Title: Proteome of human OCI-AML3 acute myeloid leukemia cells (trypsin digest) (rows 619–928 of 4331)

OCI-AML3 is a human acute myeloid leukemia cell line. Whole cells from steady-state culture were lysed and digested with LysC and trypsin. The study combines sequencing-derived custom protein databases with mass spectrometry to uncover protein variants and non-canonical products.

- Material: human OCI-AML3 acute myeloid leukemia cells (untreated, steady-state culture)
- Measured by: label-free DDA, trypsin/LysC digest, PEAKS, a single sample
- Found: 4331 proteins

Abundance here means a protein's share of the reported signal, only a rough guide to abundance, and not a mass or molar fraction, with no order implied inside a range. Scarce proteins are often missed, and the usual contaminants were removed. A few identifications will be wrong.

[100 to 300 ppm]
- ACAD9, Complex I assembly factor ACAD9, mitochondrial
- ACAT2, Acetyl-CoA acetyltransferase, cytosolic
- ACTN1, Alpha-actinin-1
- ADH5, Alcohol dehydrogenase class-3
- ADI1, Acireductone dioxygenase
- ADNP, Activity-dependent neuroprotector homeobox protein
- ADRM1, Proteasomal ubiquitin receptor ADRM1
- ADSL, Adenylosuccinate lyase
- AGPS, Alkyldihydroxyacetonephosphate synthase, peroxisomal
- AIFM1, Apoptosis-inducing factor 1, mitochondrial
- AIMP1, Aminoacyl tRNA synthase complex-interacting multifunctional protein 1
- AIP, AH receptor-interacting protein
- AKR1B1, Aldo-keto reductase family 1 member B1
- ALDOC, Fructose-bisphosphate aldolase C
- AP2A1, AP-2 complex subunit alpha-1
- AP2B1, AP-2 complex subunit beta
- APEH, Acylamino-acid-releasing enzyme
- APMAP, Adipocyte plasma membrane-associated protein
- ARF5, ADP-ribosylation factor 5
- ARHGAP4, Rho GTPase-activating protein 4
- ARHGEF6, Rho guanine nucleotide exchange factor 6
- ARRB1, Beta-arrestin-1
- ATL3, Atlastin-3
- ATP1B3, Sodium/potassium-transporting ATPase subunit beta-3
- ATP5ME, ATP synthase F(0) complex subunit e, mitochondrial
- ATP5MF, ATP synthase F(0) complex subunit f, mitochondrial
- ATP5PF, ATP synthase peripheral stalk subunit F6, mitochondrial
- ATP6V1A, V-type proton ATPase catalytic subunit A
- ATP6V1B2, V-type proton ATPase subunit B, brain isoform
- BANF1, Barrier-to-autointegration factor
- BID, BH3-interacting domain death agonist
- BOP1, Ribosome biogenesis protein BOP1
- BSG, Basigin
- BTK, Tyrosine-protein kinase BTK
- BUB3, Mitotic checkpoint protein BUB3
- BZW2, eIF5-mimic protein 1
- CAPRIN1, Caprin-1
- CAPZA2, F-actin-capping protein subunit alpha-2
- CBR1, Carbonyl reductase [NADPH] 1
- CBS, Cystathionine beta-synthase
- CBX1, Chromobox protein homolog 1
- CBX5, Chromobox protein homolog 5
- CCAR1, Cell division cycle and apoptosis regulator protein 1
- CD38, ADP-ribosyl cyclase/cyclic ADP-ribose hydrolase 1
- CDC5L, Cell division cycle 5-like protein
- CDK1, Cyclin-dependent kinase 1
- CDK6, Cyclin-dependent kinase 6
- CELF2, CUGBP Elav-like family member 2
- CHCHD2, Coiled-coil-helix-coiled-coil-helix domain-containing protein 2
- CHMP4A, Charged multivesicular body protein 4a
- CHMP4B, Charged multivesicular body protein 4b
- CLINT1, Clathrin interactor 1
- CLTB, Clathrin light chain B
- CLUH, Clustered mitochondria protein homolog
- CMPK1, UMP-CMP kinase
- CNN2, Calponin-2
- CNOT1, CCR4-NOT transcription complex subunit 1
- CNPY2, Protein canopy homolog 2
- COPS2, COP9 signalosome complex subunit 2
- COPS3, COP9 signalosome complex subunit 3
- COPZ1, Coatomer subunit zeta-1
- CORO1B, Coronin-1B
- CORO1C, Coronin-1C
- COX17, Cytochrome c oxidase copper chaperone
- COX6B1, Cytochrome c oxidase subunit 6B1
- CRKL, Crk-like protein
- CSNK2A1, Casein kinase II subunit alpha
- CSNK2B, Casein kinase II subunit beta
- CSRP1, Cysteine and glycine-rich protein 1
- CSTB, Cystatin-B
- CSTF3, Cleavage stimulation factor subunit 3
- CTPS1, CTP synthase 1
- CTSB, Cathepsin B
- CTSC, Dipeptidyl peptidase 1
- CYB5R3, NADH-cytochrome b5 reductase 3
- CYCS, Cytochrome c
- CYRIB, CYFIP-related Rac1 interactor B
- CZIB, CXXC motif containing zinc binding protein
- DARS2, Aspartate--tRNA ligase, mitochondrial
- DCTN1, Dynactin subunit 1
- DDX18, ATP-dependent RNA helicase DDX18
- DDX23, Probable ATP-dependent RNA helicase DDX23
- DDX3X, ATP-dependent RNA helicase DDX3X
- DDX6, Probable ATP-dependent RNA helicase DDX6
- DIAPH1, Protein diaphanous homolog 1
- DNAJB1, DnaJ homolog subfamily B member 1
- DNPEP, Aspartyl aminopeptidase
- DOCK10, Dedicator of cytokinesis protein 10
- DOCK8, Dedicator of cytokinesis protein 8
- EBNA1BP2, Probable rRNA-processing protein EBP2
- ECH1, Delta(3,5)-Delta(2,4)-dienoyl-CoA isomerase, mitochondrial
- EDC4, Enhancer of mRNA-decapping protein 4
- EEA1, Early endosome antigen 1
- EIF2A, Eukaryotic translation initiation factor 2A
- EIF3E, Eukaryotic translation initiation factor 3 subunit E
- EIF3F, Eukaryotic translation initiation factor 3 subunit F
- EIF4EBP1, Eukaryotic translation initiation factor 4E-binding protein 1
- EIF4G2, Eukaryotic translation initiation factor 4 gamma 2
- ELOB, Elongin-B
- ELOC, Elongin-C
- EMD, Emerin
- ERLIN2, Erlin-2
- EXOSC10, Exosome complex component 10
- EZR, Ezrin
- FAM107B, Protein FAM107B
- FAM120A, Constitutive coactivator of PPAR-gamma-like protein 1
- FBP1, Fructose-1,6-bisphosphatase 1
- FDXR, NADPH:adrenodoxin oxidoreductase, mitochondrial
- FUBP3, Far upstream element-binding protein 3
- GAA, Lysosomal alpha-glucosidase
- GATAD2B, Transcriptional repressor p66-beta
- GATD3, Glutamine amidotransferase-like class 1 domain-containing protein 3, mitochondrial
- GEMIN5, Gem-associated protein 5
- GLUD1, Glutamate dehydrogenase 1, mitochondrial
- GNB1, Guanine nucleotide-binding protein G(I)/G(S)/G(T) subunit beta-1
- GNB2, Guanine nucleotide-binding protein G(I)/G(S)/G(T) subunit beta-2
- GNL3, Guanine nucleotide-binding protein-like 3
- GPKOW, G-patch domain and KOW motifs-containing protein
- GPS1, COP9 signalosome complex subunit 1
- GRHPR, Glyoxylate reductase/hydroxypyruvate reductase
- GRN, Progranulin
- GRPEL1, GrpE protein homolog 1, mitochondrial
- GSS, Glutathione synthetase
- HADH, Hydroxyacyl-coenzyme A dehydrogenase, mitochondrial
- HARS1, Histidine--tRNA ligase, cytoplasmic
- HDGF, Hepatoma-derived growth factor
- HDHD5, Haloacid dehalogenase-like hydrolase domain-containing 5
- HEATR1, HEAT repeat-containing protein 1
- HIBADH, 3-hydroxyisobutyrate dehydrogenase, mitochondrial
- HK2, Hexokinase-2
- HMGB3, High mobility group protein B3
- HNRNPD, Heterogeneous nuclear ribonucleoprotein D0
- HNRNPUL1, Heterogeneous nuclear ribonucleoprotein U-like protein 1
- IGF2BP3, Insulin-like growth factor 2 mRNA-binding protein 3
- IMPDH1, Inosine-5'-monophosphate dehydrogenase 1
- IPO4, Importin-4
- IPO9, Importin-9
- ITPA, Inosine triphosphate pyrophosphatase
- IVD, Isovaleryl-CoA dehydrogenase, mitochondrial
- KIF2A, Kinesin-like protein KIF2A
- LAIR1, Leukocyte-associated immunoglobulin-like receptor 1
- LNPEP, Leucyl-cystinyl aminopeptidase
- LRRC47, Leucine-rich repeat-containing protein 47
- LSM3, U6 snRNA-associated Sm-like protein LSm3
- LSM6, U6 snRNA-associated Sm-like protein LSm6
- LSM8, U6 snRNA-associated Sm-like protein LSm8
- LYAR, Cell growth-regulating nucleolar protein
- LYPLA1, Acyl-protein thioesterase 1
- MAGOH, Protein mago nashi homolog
- MAP2K1, Dual specificity mitogen-activated protein kinase kinase 1
- MAPK1, Mitogen-activated protein kinase 1
- MDC1, Mediator of DNA damage checkpoint protein 1
- MEF2D, Myocyte-specific enhancer factor 2D
- MFAP1, Microfibrillar-associated protein 1
- MMP14, Matrix metalloproteinase-14
- MRPL12, Large ribosomal subunit protein bL12m
- MT-CO2, Cytochrome c oxidase subunit 2
- MTCH2, Mitochondrial carrier homolog 2
- MVP, Major vault protein
- MX2, Interferon-induced GTP-binding protein Mx2
- MYCBP, c-Myc-binding protein
- MYDGF, Myeloid-derived growth factor
- MYO1G, Unconventional myosin-Ig
- NAA10, N-alpha-acetyltransferase 10
- NADK2, NAD kinase 2, mitochondrial
- NAMPT, Nicotinamide phosphoribosyltransferase
- NAP1L4, Nucleosome assembly protein 1-like 4
- NAPA, Alpha-soluble NSF attachment protein
- NCAPD2, Condensin complex subunit 1
- NCF1, Neutrophil cytosol factor 1
- NDUFA4, Cytochrome c oxidase subunit NDUFA4
- NDUFB10, NADH dehydrogenase [ubiquinone] 1 beta subcomplex subunit 10
- NDUFS1, NADH-ubiquinone oxidoreductase 75 kDa subunit, mitochondrial
- NDUFS2, NADH dehydrogenase [ubiquinone] iron-sulfur protein 2, mitochondrial
- NIPBL, Nipped-B-like protein
- NIT2, Omega-amidase NIT2
- NMT1, Glycylpeptide N-tetradecanoyltransferase 1
- NOP14, Nucleolar protein 14
- NPEPPS, Puromycin-sensitive aminopeptidase
- NUDT1, Oxidized purine nucleoside triphosphate hydrolase
- NUDT21, Cleavage and polyadenylation specificity factor subunit 5
- NUP50, Nuclear pore complex protein Nup50
- NUTF2, Nuclear transport factor 2
- OAS3, 2'-5'-oligoadenylate synthase 3
- OTUB1, Ubiquitin thioesterase OTUB1
- PA2G4, Proliferation-associated protein 2G4
- PABPC1, Polyadenylate-binding protein 1
- PDCD4, Programmed cell death protein 4
- PDCD5, Programmed cell death protein 5
- PDHA1, Pyruvate dehydrogenase E1 component subunit alpha, somatic form, mitochondrial
- PDHB, Pyruvate dehydrogenase E1 component subunit beta, mitochondrial
- PFDN2, Prefoldin subunit 2
- PFDN5, Prefoldin subunit 5
- PGD, 6-phosphogluconate dehydrogenase, decarboxylating
- PHPT1, 14 kDa phosphohistidine phosphatase
- PLRG1, Pleiotropic regulator 1
- PLXNB2, Plexin-B2
- PNPT1, Polyribonucleotide nucleotidyltransferase 1, mitochondrial
- POLD1, DNA polymerase delta catalytic subunit
- POLR1A, DNA-directed RNA polymerase I subunit RPA1
- POLR2A, DNA-directed RNA polymerase II subunit RPB1
- POLR2B, DNA-directed RNA polymerase II subunit RPB2
- POLR2E, DNA-directed RNA polymerases I, II, and III subunit RPABC1
- POP1, Ribonucleases P/MRP protein subunit POP1
- POR, NADPH--cytochrome P450 reductase
- PPIH, Peptidyl-prolyl cis-trans isomerase H
- PPP1CA, Serine/threonine-protein phosphatase PP1-alpha catalytic subunit
- PPP1R9B, Neurabin-2
- PPP2R2A, Serine/threonine-protein phosphatase 2A 55 kDa regulatory subunit B alpha isoform
- PPP3R1, Calcineurin subunit B type 1
- PPP6R1, Serine/threonine-protein phosphatase 6 regulatory subunit 1
- PRKAR1A, cAMP-dependent protein kinase type I-alpha regulatory subunit
- PRKCD, Protein kinase C delta type
- PRPF3, U4/U6 small nuclear ribonucleoprotein Prp3
- PRPF4, U4/U6 small nuclear ribonucleoprotein Prp4
- PSMB10, Proteasome subunit beta type-10
- PSMB2, Proteasome subunit beta type-2
- PSMB5, Proteasome subunit beta type-5
- PSMB7, Proteasome subunit beta type-7
- PSMC1, 26S proteasome regulatory subunit 4
- PSMD14, 26S proteasome non-ATPase regulatory subunit 14
- PSMD3, 26S proteasome non-ATPase regulatory subunit 3
- PSMD9, 26S proteasome non-ATPase regulatory subunit 9
- PSME3, Proteasome activator complex subunit 3
- PTPRF, Receptor-type tyrosine-protein phosphatase F
- PUS1, Pseudouridylate synthase 1 homolog
- PYCR2, Pyrroline-5-carboxylate reductase 2
- PYM1, Partner of Y14 and mago
- RAB14, Ras-related protein Rab-14
- RAB1B, Ras-related protein Rab-1B
- RAB35, Ras-related protein Rab-35
- RANBP2, E3 SUMO-protein ligase RanBP2
- RARS1, Arginine--tRNA ligase, cytoplasmic
- RASGRP2, RAS guanyl-releasing protein 2
- RBBP4, Histone-binding protein RBBP4
- RBM3, RNA-binding protein 3
- RHOA, Transforming protein RhoA
- RNASET2, Ribonuclease T2
- RPA3, Replication protein A 14 kDa subunit
- RPL17, Large ribosomal subunit protein uL22
- RPS15, Small ribosomal subunit protein uS19
- RPS24, Small ribosomal subunit protein eS24
- RPS27A, Ubiquitin-ribosomal protein eS31 fusion protein
- RPS27L, Ribosomal protein eS27-like
- RRM1, Ribonucleoside-diphosphate reductase large subunit
- RRS1, Ribosome biogenesis regulatory protein homolog
- RTRAF, RNA transcription, translation and transport factor protein
- SACM1L, Phosphatidylinositol-3-phosphatase SAC1
- SARNP, SAP domain-containing ribonucleoprotein
- SATB2, DNA-binding protein SATB2
- SCAMP2, Secretory carrier-associated membrane protein 2
- SEC16A, Protein transport protein Sec16A
- SEC61A1, Protein transport protein Sec61 subunit alpha isoform 1
- SEC61B, Protein transport protein Sec61 subunit beta
- SEC63, Translocation protein SEC63 homolog
- SERPINH1, Serpin H1
- SF3A2, Splicing factor 3A subunit 2
- SFXN3, Sideroflexin-3
- SLC16A1, Monocarboxylate transporter 1
- SLC25A5, ADP/ATP translocase 2
- SMARCC1, SWI/SNF complex subunit SMARCC1
- SMARCD2, SWI/SNF-related matrix-associated actin-dependent regulator of chromatin subfamily D member 2
- SNAP23, Synaptosomal-associated protein 23
- SNRNP40, U5 small nuclear ribonucleoprotein 40 kDa protein
- SNRPC, U1 small nuclear ribonucleoprotein C
- SNRPD1, Small nuclear ribonucleoprotein Sm D1
- SNRPE, Small nuclear ribonucleoprotein E
- SNRPF, Small nuclear ribonucleoprotein F
- SNX3, Sorting nexin-3
- SORD, Sorbitol dehydrogenase
- SRI, Sorcin
- SRP72, Signal recognition particle subunit SRP72
- SRP9, Signal recognition particle 9 kDa protein
- SRSF6, Serine/arginine-rich splicing factor 6
- STOML2, Stomatin-like protein 2, mitochondrial
- STT3A, Dolichyl-diphosphooligosaccharide--protein glycosyltransferase subunit STT3A
- STXBP2, Syntaxin-binding protein 2
- SUN2, SUN domain-containing protein 2
- SYMPK, Symplekin
- TBC1D5, TBC1 domain family member 5
- TBCA, Tubulin-specific chaperone A
- TCEA1, Transcription elongation factor A protein 1
- TIPRL, TIP41-like protein
- TK1, Thymidine kinase, cytosolic
- TLR2, Toll-like receptor 2
- TMEM109, Voltage-gated monoatomic cation channel TMEM109
- TOMM70, Mitochondrial import receptor subunit TOM70
- TRIP6, Thyroid receptor-interacting protein 6
- TSPO, Translocator protein
- TUBB6, Tubulin beta-6 chain
- TXLNA, Alpha-taxilin
- U2SURP, U2 snRNP-associated SURP motif-containing protein
- UBE2V2, Ubiquitin-conjugating enzyme E2 variant 2
- UBR7, Putative E3 ubiquitin-protein ligase UBR7
- UBTF, Nucleolar transcription factor 1
- UGGT1, UDP-glucose:glycoprotein glucosyltransferase 1
- USO1, General vesicular transport factor p115
- USP10, Ubiquitin carboxyl-terminal hydrolase 10
- USP14, Ubiquitin carboxyl-terminal hydrolase 14
- VAMP8, Vesicle-associated membrane protein 8
- VCL, Vinculin
- VPS26A, Vacuolar protein sorting-associated protein 26A
- WBP11, WW domain-binding protein 11
- WDR36, WD repeat-containing protein 36
- WDR43, WD repeat-containing protein 43
- XPNPEP1, Xaa-Pro aminopeptidase 1
- ZC3H15, Zinc finger CCCH domain-containing protein 15
- ZNF207, BUB3-interacting and GLEBS motif-containing protein ZNF207
- ZNF217, Zinc finger protein 217
- ZYX, Zyxin